Rattus norvegicus Ehd1 (EH domain-containing protein 1) [Q641Z6]

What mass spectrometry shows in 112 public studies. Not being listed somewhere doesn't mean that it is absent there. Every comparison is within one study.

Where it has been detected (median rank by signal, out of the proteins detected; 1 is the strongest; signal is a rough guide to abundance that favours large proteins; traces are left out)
• left ventricle | no. 210 of 5400 (1 study)
• lung | no. 230 of 5100 (3 studies, 190 to 470)
• astrocytes | no. 200 of 3700 (1 study)
• right atrium | no. 270 of 5700 (1 study)
• left atrium | no. 270 of 5600 (1 study)
• bone marrow mesenchymal stromal cells | no. 330 of 7300 (1 study)
• heart ventricle | no. 180 of 2100 (1 study)
• right ventricle | no. 230 of 3200 (2 studies)
• neurointermediate lobe of pituitary | no. 370 of 7400 (2 studies, 350 to 390)
• urine | no. 200 of 1900 (1 study)
• prostate | no. 310 of 3900 (1 study)
• cerebellum molecular layer | no. 370 of 5100 (1 study)
• heart left ventricle | no. 330 of 3300 (5 studies, 99 to 470)
• spermatids | no. 380 of 4200 (1 study)
• heart | no. 300 of 2100 (14 studies, middle half 270 to 370)
• kidney tubules | no. 520 of 5900 (1 study)
• cardiac fibroblasts | no. 420 of 2800 (1 study)
• blood | no. 300 of 1400 (1 study)
• spermatocytes | no. 540 of 4300 (1 study)
• cerebellar white matter | no. 590 of 4900 (1 study)
• kidney | no. 540 of 4000 (6 studies, 380 to 930)
• heart primordium | no. 780 of 7200 (1 study)
• RCS cells | no. 560 of 3400 (1 study)
• cardiomyocytes | no. 580 of 3500 (4 studies, 400 to 870)
• INS-1 cells | no. 700 of 5000 (1 study)
• primitive heart tube | no. 870 of 7100 (1 study)
• glomerulus | no. 830 of 6200 (1 study)
• INS-1E cells | no. 840 of 6300 (2 studies, 520 to 1200)
• cardiomyocyte-neuron co-culture | no. 530 of 2500 (1 study)
• oligodendrocyte precursor cells | no. 730 of 3400 (1 study)
• INS-1 832/13 cells | no. 760 of 3200 (1 study)
• spleen | no. 700 of 2600 (1 study)
• cortical neurons | no. 810 of 3300 (2 studies, 410 to 1200)
• spinal cord | no. 1200 of 6200 (3 studies, 1000 to 2200)
• colon | no. 680 of 1800 (1 study)
• medial amygdala | no. 1100 of 4500 (1 study)
• Sertoli cells | no. 1100 of 4400 (1 study)
• hippocampus | no. 1100 of 4400 (9 studies, middle half 870 to 1200)
• skeletal muscle | no. 870 of 2600 (2 studies, 590 to 1200)
• frontal cortex | no. 1300 of 5800 (2 studies, 880 to 1700)
• PC12 cells | no. 1000 of 3600 (3 studies, 470 to 1200)
• brain | no. 1000 of 3200 (9 studies, middle half 920 to 1200)
• cultured neuronal cells | no. 1400 of 6300 (1 study)
• plantaris muscle | no. 610 of 1100 (1 study)
• muscle | no. 700 of 1400 (1 study)
• liver microtissues | no. 570 of 880 (1 study)
• liver | no. 1100 of 3300 (13 studies, middle half 980 to 1300)
• submandibular gland | no. 1300 of 4700 (1 study)
• lateral septum | no. 1200 of 3800 (1 study)
• testis | no. 1100 of 3000 (4 studies, 720 to 1300)
• primary hepatocytes | no. 930 of 2200 (1 study)
• C6 cells | no. 740 of 1300 (1 study)
• atrial cardiomyocytes | no. 1400 of 4400 (1 study)
• cochlea | no. 950 of 2000 (1 study)
• biotube graft | no. 870 of 1600 (1 study)
• spinal dorsal horn | no. 900 of 1700 (1 study)
• neocortex | no. 1300 of 3300 (1 study)
• trigeminal ganglion | no. 1600 of 4800 (1 study)
• ovary | no. 1100 of 2400 (1 study)
• NR8383 cells | no. 1400 of 3700 (2 studies, 800 to 1900)
• nucleus accumbens | no. 1800 of 5900 (2 studies, 1600 to 2100)
• thymus | no. 1800 of 3800 (1 study)
• cerebral cortex | no. 2200 of 3900 (1 study)
• medial prefrontal cortex | no. 2900 of 4500 (1 study)

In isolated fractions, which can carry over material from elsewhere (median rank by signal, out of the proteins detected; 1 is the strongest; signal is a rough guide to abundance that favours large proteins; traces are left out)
• heart, mitochondria | no. 110 of 790 (1 study)
• right ventricle, mitochondria | no. 230 of 2500 (1 study)
• kidney, mitochondria | no. 150 of 810 (1 study)
• cultured neurons, membranes | no. 270 of 2300 (1 study)
• brain, synaptic vesicles | no. 360 of 3200 (1 study)
• cultured neuronal cells, culture medium | no. 420 of 2900 (1 study)
• INS-1E cells, cytoplasm | no. 650 of 6800 (1 study)
• outer renal cortex, depleted of abundant proteins | no. 300 of 1500 (1 study)
• hippocampus, synaptoneurosomes | no. 530 of 3800 (1 study)
• juxtamedullary renal cortex, depleted of abundant proteins | no. 340 of 1500 (1 study)
• PC12 cells, culture medium | no. 380 of 1600 (2 studies, 340 to 410)
• L6 myoblasts, membranes | no. 1200 of 6200 (1 study)
• frontal cortex, synaptosomes | no. 1800 of 6700 (1 study)

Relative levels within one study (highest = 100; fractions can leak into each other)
• left ventricle 100, right ventricle 89, right atrium 51, left atrium 50
• lung 100, heart 57, kidney 52, skeletal muscle 27, down to liver 16
• lung 100, kidney 57, testis 34, skeletal muscle 33
• kidney 100, testis 38, brain 36, liver 33
• microvascular fragment spheroids 100, angiotumoroids 86, tumor cell spheroids 41
• fractions of INS-1E cells: cytoplasm 100, whole 38, membranes 6, nucleus 4

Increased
• angiotumoroid (tumor cells plus microvascular fragments) vs tumor cell spheroid, in angiotumoroids of primary rat breast tumor cells co-cultured with adipose-derived microvascular fragments in low-attachment culture vs spheroids of primary rat breast tumor cells grown in low-attachment culture: 2.1x (n=4)
• 15 days vs day of myocardial infarction, untreated, in heart tissue of rats: 1.6x (n=3)
• 7-day myotubes vs undifferentiated myoblasts, in membrane-enriched fraction of rat L6 myoblast cell line differentiated into myotubes: 1.4x (n=3)
• iE-DAP (24 h) vs untreated, in rat alveolar macrophage NR8383 cells: 2x (n=4)
• Fbxw7 siRNA knockdown vs non-targeting control siRNA, in rat primary oligodendrocyte precursor cells differentiated into oligodendrocytes in culture for 72 h after siRNA electroporation: 1.3x (n=5)

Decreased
• 3D spheroid culture vs 2D monolayer culture, in primary cells from DMBA-induced mammary tumours of female Wistar rats, expanded in culture: 1.9x (n=5)

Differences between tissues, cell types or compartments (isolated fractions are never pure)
• defect callus with scaffold vs contralateral bone, diabetic rats, 21 days, in femoral bone tissue of rats: 1.4x lower (n=4)
• cytoplasm vs total lysate, in Rattus norvegicus INS-1E cells: 2x higher (n=3)
• membrane fraction vs total lysate, in Rattus norvegicus INS-1E cells: 8.2x lower (n=3)
• nucleus vs total lysate, in Rattus norvegicus INS-1E cells: 10x lower (n=3)
• kidney vs liver, in Rattus norvegicus: 2.8x higher (n=3)
• tubules vs glomeruli, after ex vivo perifusion, in Rattus norvegicus: 2.3x higher (n=3)
• left atrium vs left ventricle, in heart tissue of rats: 1.9x lower (n=3)
• lung vs kidney, in Rattus norvegicus: 1.6x higher (n=4)
• skeletal muscle vs liver, both fresh frozen, in Rattus norvegicus: 1.8x higher (n=4)
• right atrium vs right ventricle, in heart tissue of rats: 1.6x lower (n=3)
• leg muscle vs kidney, in Rattus norvegicus: 1.6x lower (n=4)
• testis vs kidney, in Rattus norvegicus: 1.6x lower (n=4)